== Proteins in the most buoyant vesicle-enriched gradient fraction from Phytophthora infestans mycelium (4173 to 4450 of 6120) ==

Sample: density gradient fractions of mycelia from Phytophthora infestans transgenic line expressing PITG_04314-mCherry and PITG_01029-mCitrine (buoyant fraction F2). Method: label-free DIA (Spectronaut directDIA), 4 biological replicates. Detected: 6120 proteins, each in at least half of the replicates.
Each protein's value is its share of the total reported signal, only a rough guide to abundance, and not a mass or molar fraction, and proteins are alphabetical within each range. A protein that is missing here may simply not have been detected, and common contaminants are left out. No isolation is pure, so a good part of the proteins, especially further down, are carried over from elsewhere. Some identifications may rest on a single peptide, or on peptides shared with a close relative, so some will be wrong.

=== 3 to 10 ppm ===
PITG_00300 (3-oxoacyl-); PITG_00468 (conserved hypothetical protein); PITG_00524 (conserved hypothetical protein); PITG_01329 (septum formation protein Maf); PITG_01401 (conserved hypothetical protein); PITG_01878 (conserved hypothetical protein); PITG_02221 (thymidylate kinase); PITG_02346 (CCR4-NOT transcription complex subunit 7); PITG_02430 (conserved hypothetical protein); PITG_02671 (cAMP-dependent protein kinase regulatory subunit); PITG_02945 (conserved hypothetical protein); PITG_02981 (conserved hypothetical protein); PITG_03042 (Major Facilitator Superfamily (MFS)); PITG_03118 (mRNA decapping enzyme); PITG_03152 (conserved hypothetical protein); PITG_03199 (ubiquitin-conjugating enzyme E2, putative); PITG_03458 (conserved hypothetical protein); PITG_03778 (Poly(A) polymerase, putative); PITG_03843 (conserved hypothetical protein).
PITG_03853 (conserved hypothetical protein); PITG_03901 (serine/threonine protein kinase); PITG_04426 (DNA polymerase alpha-associated DNA helicase A, putative); PITG_04729 (conserved hypothetical protein); PITG_04874 (carbohydrate esterase, putative); PITG_05009 (conserved hypothetical protein); PITG_05448 (conserved hypothetical protein); PITG_05666 (small nuclear ribonucleoprotein E); PITG_05889 (conserved hypothetical protein); PITG_06127 (conserved hypothetical protein); PITG_07136 (serine protease family S33, putative); PITG_07661 (Major Facilitator Superfamily (MFS)); PITG_07915 (conserved hypothetical protein); PITG_08070 (Crinkler (CRN) family protein); PITG_08205 (methionyl-tRNA formyltransferase, putative); PITG_08530 (conserved hypothetical protein); PITG_08730 (Voltage-gated Ion Channel (VIC) Superfamily); PITG_08741 (conserved hypothetical protein); PITG_08866 (mannitol dehydrogenase, putative).
PITG_09295 (dicarboxylate/amino acid:cation (Na or H) symporter (DAACS) family protein); PITG_09829 (conserved hypothetical protein); PITG_09831 (conserved hypothetical protein); PITG_10254 (ribonuclease, putative); PITG_10351 (conserved hypothetical protein); PITG_10593 (conserved hypothetical protein); PITG_10961 (conserved hypothetical protein); PITG_12231 (phosphatidic acid phosphatase); PITG_12465 (adenylate kinase, putative); PITG_12515 (conserved hypothetical protein); PITG_12798 (short chain dehydrogenase, putative); PITG_13134 (conserved hypothetical protein); PITG_13158 (double-strand break repair protein, putative); PITG_13166 (conserved hypothetical protein); PITG_13186 (signal peptide peptidase-like protein); PITG_13223 (cysteine desulfurase, putative); PITG_13527 (conserved hypothetical protein); PITG_13790 (ATP-dependent helicase, putative); PITG_13847 (secreted RxLR effector peptide protein, putative).
PITG_14009 (pre-mRNA-splicing factor ATP-dependent RNA helicase, putative); PITG_14171 (Amino Acid-Polyamine-Organocation (APC) Family); PITG_15123 (secreted RxLR effector peptide protein, putative); PITG_15463 (lamin-like protein); PITG_15883 (myotubularin-like protein); PITG_15899 (conserved hypothetical protein); PITG_15954 (SNARE associated Golgi protein, putative); PITG_15956 (epoxide hydrolase, putative); PITG_15982 (histone-arginine methyltransferase, putative); PITG_16023 (transcription initiation factor TFIID subunit, putative); PITG_16074 (heat shock protein 101); PITG_16104 (cryptochrome, putative); PITG_16138 (exosome complex exonuclease RRP42-like protein); PITG_16658 (DNA-directed RNA polymerases I and III 40 kDa polypeptide); PITG_16922 (conserved hypothetical protein); PITG_16925 (hypothetical protein); PITG_17025 (conserved hypothetical protein); PITG_17041 (cardiolipin synthetase, putative); PITG_17071 (malonyl-CoA decarboxylase (MCD), putative).
PITG_17413 (conserved hypothetical protein); PITG_17602 (conserved hypothetical protein); PITG_18424 (snurportin-like protein); PITG_18712 (conserved hypothetical protein); PITG_19235 (serine/threonine protein kinase); PITG_19357 (Chloride Channel (ClC) Family); PITG_19410 (conserved hypothetical protein); PITG_19817 (conserved hypothetical protein); PITG_21067 (conserved hypothetical protein); PITG_21223 (protein kinase); PITG_21504 (cyclin-dependent kinase, putative); PITG_21508 (conserved hypothetical protein); PITG_22016 (conserved hypothetical protein); PITG_22716 (M96 mating-specific protein family).

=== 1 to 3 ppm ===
PITG_00184 (conserved hypothetical protein); PITG_00228 (Amino Acid-Polyamine-Organocation (APC) Family); PITG_00337 (small mechanosensitive channel family protein, putative); PITG_00369 (conserved hypothetical protein); PITG_00472 (pre-mRNA-splicing factor syf2); PITG_00484 (conserved hypothetical protein); PITG_00590 (conserved hypothetical protein); PITG_00750 (Zinc (Zn2)-Iron (Fe2) Permease (ZIP) Family); PITG_00945 (conserved hypothetical protein); PITG_00994 (conserved hypothetical protein); PITG_01065 (folylpolyglutamate synthase, putative); PITG_01404 (conserved hypothetical protein); PITG_01431 (glycoside hydrolase, putative); PITG_01437 (mediator of RNA polymerase II transcription subunit, putative); PITG_01621 (conserved oligomeric Golgi complex subunit 5, putative); PITG_01662 (conserved hypothetical protein); PITG_01718 (cryptochrome, putative); PITG_01740 (conserved hypothetical protein); PITG_01750 (RNA polymerase II-associated protein, putative); PITG_01759 (conserved hypothetical protein).
PITG_01822 (SNARE associated Golgi protein, putative); PITG_01864 (conserved hypothetical protein); PITG_01989 (hypothetical protein); PITG_02037 (conserved hypothetical protein); PITG_02058 (conserved hypothetical protein); PITG_02294 (conserved hypothetical protein); PITG_02384 (conserved hypothetical protein); PITG_02409 (Folate-Biopterin Transporter (FBT) Family); PITG_02478 (DEAD/DEAH box RNA helicase, putative); PITG_02750 (NAD kinase, putative); PITG_02842 (CDP-alcohol phosphatidyltransferase, putative); PITG_02911 (conserved hypothetical protein); PITG_02924 (conserved hypothetical protein); PITG_02958 (conserved hypothetical protein); PITG_03163 (conserved hypothetical protein); PITG_03267 (conserved hypothetical protein); PITG_03298 (conserved hypothetical protein); PITG_03302 (conserved hypothetical protein); PITG_03398 (histidyl-tRNA synthetase, putative); PITG_03476 (conserved hypothetical protein).
PITG_03604 (conserved hypothetical protein); PITG_03612 (G-protein alpha subunit 1); PITG_03617 (protein kinase); PITG_03781 (conserved hypothetical protein); PITG_03825 (myosin-like protein); PITG_04133 (conserved hypothetical protein); PITG_04535 (nuclear LIM factor interactor-interacting protein hyphal form, putative); PITG_04628 (conserved hypothetical protein); PITG_04715 (pantothenate kinase, putative); PITG_04905 (conserved hypothetical protein); PITG_04978 (conserved hypothetical protein); PITG_05168 (conserved hypothetical protein); PITG_05311 (kinetochore protein NUF2-like protein); PITG_05339 (elicitor-like transglutaminase M81-like protein); PITG_05449 (palmitoyltransferase, putative); PITG_05590 (conserved hypothetical protein); PITG_05659 (conserved hypothetical protein); PITG_05667 (vacuolar protein sorting-associated protein, putative); PITG_05798 (protein kinase, putative); PITG_05851 (pterin-4-alpha-carbinolamine dehydratase).
PITG_06129 (conserved hypothetical protein); PITG_06262 (U3 small nucleolar ribonucleoprotein protein IMP3); PITG_06342 (conserved hypothetical protein); PITG_06351 (U2 snRNP component IST3); PITG_06589 (conserved hypothetical protein); PITG_06674 (acetyl-CoA acetyltransferase IB); PITG_07139 (conserved hypothetical protein); PITG_07140 (conserved hypothetical protein); PITG_07141 (methionyl-tRNA synthetase, putative); PITG_07145 (malonyl-CoA decarboxylase (MCD), putative); PITG_07318 (GTPase, putative); PITG_07327 (H/ACA ribonucleoprotein complex non-core subunit NAF1, putative); PITG_07582 (conserved hypothetical protein); PITG_07652 (mitogen-activated protein kinase, putative); PITG_07703 (conserved hypothetical protein); PITG_07727 (conserved hypothetical protein); PITG_07730 (conserved hypothetical protein); PITG_07904 (pyrimidine 5'-nucleotidase (UMPH-1)-like protein); PITG_08004 (glucosylceramidase, putative); PITG_08135 (D-aspartate oxidase, putative).
PITG_08207 (conserved hypothetical protein); PITG_08377 (conserved hypothetical protein); PITG_08470 (diacylglycerol acyltransferase, putative); PITG_08718 (conserved hypothetical protein); PITG_08754 (conserved hypothetical protein); PITG_08832 (conserved hypothetical protein); PITG_09089 (exportin-6-like protein); PITG_09091 (aquaporin, putative); PITG_09243 (rRNA methyltransferase, putative); PITG_09671 (receptor-type tyrosine-protein phosphatase, putative); PITG_09784 (conserved hypothetical protein); PITG_09832 (adhesin protein, putative); PITG_09876 (conserved hypothetical protein); PITG_09899 (cleavage induced hypothetical protein); PITG_10009 (hypothetical protein); PITG_10107 (Multidrug/Oligosaccharidyl-lipid/Polysaccharide (MOP) Flippase Superfamily); PITG_10120 (conserved hypothetical protein); PITG_10298 (conserved hypothetical protein); PITG_10383 (conserved hypothetical protein); PITG_10410 (SCP-like extracellular protein).
PITG_10680 (conserved hypothetical protein); PITG_10806 (conserved hypothetical protein); PITG_10986 (nuclear transcription factor Y subunit, putative); PITG_11097 (mannose-1-phosphate guanyltransferase alpha, putative); PITG_11264 (conserved hypothetical protein); PITG_11891 (conserved hypothetical protein); PITG_11971 (conserved hypothetical protein); PITG_11998 (chromatin modification-related protein EAF3, putative); PITG_12027 (Crinkler (CRN) family protein); PITG_12056 (conserved hypothetical protein); PITG_12149 (conserved hypothetical protein); PITG_12183 (double stranded RNA binding, putative); PITG_12192 (conserved hypothetical protein); PITG_12224 (conserved hypothetical protein); PITG_12285 (polypyrimidine tract-binding protein, putative); PITG_12361 (cutinase, putative); PITG_12578 (acyl-CoA desaturase 1); PITG_12612 (Crinkler (CRN) family protein); PITG_13029 (conserved hypothetical protein); PITG_13068 (conserved hypothetical protein).
PITG_13079 (peptidylprolyl isomerase domain and WD repeat-containing protein 1); PITG_13334 (conserved hypothetical protein); PITG_13382 (conserved hypothetical protein); PITG_13429 (aspartokinase, putative); PITG_13430 (conserved hypothetical protein); PITG_13441 (phosphatidylinositol kinase (PIK-F)); PITG_13679 (conserved hypothetical protein); PITG_13852 (conserved hypothetical protein); PITG_13855 (phosphatidic acid phosphatase); PITG_13924 (bifunctional aspartokinase/homoserine dehydrogenase, putative); PITG_14168 (polysaccharide lyase, putative); PITG_14198 (pre-mRNA-splicing factor 38B, putative); PITG_14430 (conserved hypothetical protein); PITG_14625 (methylosome protein 50, putative); PITG_14699 (phosphatidylserine synthase, putative); PITG_14911 (mitochondrial folate transporter/carrier, putative); PITG_14945 (conserved hypothetical protein); PITG_14981 (conserved hypothetical protein); PITG_15116 (Multidrug/Oligosaccharidyl-lipid/Polysaccharide (MOP) Flippase Superfamily); PITG_15281 (cell differentiation protein rcd1).
PITG_15410 (conserved hypothetical protein); PITG_15486 (general transcription factor IIH subunit, putative); PITG_15606 (exosome complex exonuclease RRP41-like protein); PITG_15657 (conserved hypothetical protein); PITG_16012 (conserved hypothetical protein); PITG_16127 (conserved hypothetical protein); PITG_16179 (Rab3 GTPase-activating protein catalytic subunit, putative); PITG_16205 (conserved hypothetical protein); PITG_16365 (conserved hypothetical protein); PITG_16476 (receptor kinase, putative); PITG_16563 (conserved hypothetical protein); PITG_16917 (conserved hypothetical protein); PITG_17155 (RNA 3'-terminal phosphate cyclase, putative); PITG_17157 (conserved hypothetical protein); PITG_17172 (2-dehydro-3-deoxyphosphooctonate aldolase); PITG_17388 (conserved hypothetical protein); PITG_17556 (conserved hypothetical protein); PITG_17706 (conserved hypothetical protein); PITG_17766 (Amino Acid/Auxin Permease (AAAP) Family); PITG_17982 (conserved hypothetical protein).
PITG_18088 (conserved hypothetical protein); PITG_18174 (cleavage induced hypothetical protein); PITG_18303 (aspartyl-tRNA synthetase, putative); PITG_18366 (choline/Carnitine O-acyltransferase, putative); PITG_18376 (conserved hypothetical protein); PITG_18497 (Crinkler (CRN) family protein); PITG_18519 (conserved hypothetical protein); PITG_18579 (kinesin-like protein); PITG_18602 (conserved hypothetical protein); PITG_18922 (conserved hypothetical protein); PITG_19148 (conserved hypothetical protein); PITG_19157 (conserved hypothetical protein); PITG_19191 (2-oxoglutarate dehydrogenase, putative); PITG_19198 (conserved hypothetical protein); PITG_19270 (conserved hypothetical protein); PITG_19517 (sulfatase-like protein); PITG_19762 (conserved hypothetical protein); PITG_19813 (conserved hypothetical protein); PITG_20035 (conserved hypothetical protein); PITG_20197 (histone acetyltransferase, putative).
PITG_20205 (integrator complex subunit 3, putative); PITG_20631 (conserved hypothetical protein); PITG_20673 (conserved hypothetical protein); PITG_20903 (exosome complex exonuclease RRP40, putative); PITG_21114 (conserved hypothetical protein); PITG_21380 (conserved hypothetical protein); PITG_23075 (NPP1-like protein); PITG_23142 (peptidylprolyl isomerase).